Homo sapiens Major facilitator superfamily domain-containing protein 4A (MFSD4A) [Q8N468]

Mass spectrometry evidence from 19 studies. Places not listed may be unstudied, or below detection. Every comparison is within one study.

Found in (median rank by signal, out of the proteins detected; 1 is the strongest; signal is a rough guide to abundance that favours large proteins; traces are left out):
• temporal cortex; rank 1100 of 4800 (2 studies, 940 to 1300)
• perirhinal cortex; rank 1500 of 4900 (1 study)
• brain; rank 1700 of 4300 (2 studies, 730 to 2600)
• dentate gyrus; rank 1800 of 4900 (1 study)
• CA1 region of hippocampus; rank 2000 of 5300 (1 study)
• cerebral cortex; rank 2000 of 5500 (4 studies, 1400 to 3800)
• entorhinal cortex; rank 2000 of 4800 (1 study)
• premotor cortex; rank 2000 of 3700 (1 study)
• temporal lobe; rank 2000 of 3800 (1 study)
• hippocampus; rank 2600 of 4800 (3 studies, 2200 to 2700)
• white matter; rank 3500 of 6900 (1 study)
• frontal cortex; rank 3600 of 5500 (2 studies, 2800 to 4500)
• NCI-H660 cells; rank 5800 of 9500 (1 study)

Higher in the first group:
• 22Rv1 prostate cancer cells vs benign RWPE-1 cells, both in MEM [human 22Rv1 prostate cancer cells vs human RWPE-1 benign prostate epithelial cells]: quantified only in 22Rv1 (n=3)
• Alzheimer's disease (Braak 4-6) vs non-demented controls (Braak 0-3) [frontal cortex tissue homogenates from human donors]: 1.5x (n=30)

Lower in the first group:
• squamous cell carcinoma vs adenocarcinoma [early-stage non-small cell lung cancer tumours]: 1.6x (n=32)
• large cell carcinoma vs adenocarcinoma [early-stage non-small cell lung cancer tumours]: 1.6x (n=22)
• large cell neuroendocrine carcinoma vs adenocarcinoma [early-stage non-small cell lung cancer tumours]: 1.8x (n=10)

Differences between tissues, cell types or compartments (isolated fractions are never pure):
• density fraction 7 (mitochondria-enriched EVs) vs fraction 4 (endo-lysosomal-enriched EVs) [extracellular vesicles isolated by density gradient from postmortem brain tissue of individuals with Alzheimer's disease]: 2.1x lower (n=8)
• isolated cerebral vessels vs bulk cortical tissue [cortical brain tissue of healthy adult humans]: 3.2x lower (n=4)